# Gallus gallus TMX4, Thioredoxin domain-containing protein [R4GFY2]

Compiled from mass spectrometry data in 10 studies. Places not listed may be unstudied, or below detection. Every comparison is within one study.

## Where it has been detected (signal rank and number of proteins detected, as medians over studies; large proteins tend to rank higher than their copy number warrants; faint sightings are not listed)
midbrain; no. 1300 of 5800 (1 study)
DT40 cells; no. 1600 of 5100 (2 studies, 1000 to 2100)
bursa of Fabricius (Gallus gallus with Reticuloendotheliosis virus); no. 2000 of 5600 (1 study)
embryonic fibroblasts; no. 1300 of 2300 (1 study)
chondrogenic micromass culture; no. 2400 of 5900 (1 study)
liver; no. 2300 of 5300 (1 study)
brain; no. 3900 of 6300 (1 study)

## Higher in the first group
day 15 vs day 1 of chondrogenic culture, in chondrogenic micromass cultures from chicken embryonic limb bud chondroprogenitor cells: 3.1× (n=3)

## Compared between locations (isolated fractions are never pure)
migrasomes (collagen) vs cell body, in Gallus gallus embryo cells: 3.3× higher (n=3)
migrasomes (trypsin) vs cell body, in Gallus gallus embryo cells: 3.2× higher (n=2)

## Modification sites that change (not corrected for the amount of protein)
S365 phosphorylation (R4GFY2): 4 h incubation at 37.8 °C vs diapause, in chicken embryos (blastoderm): 1.5× lower (n=3)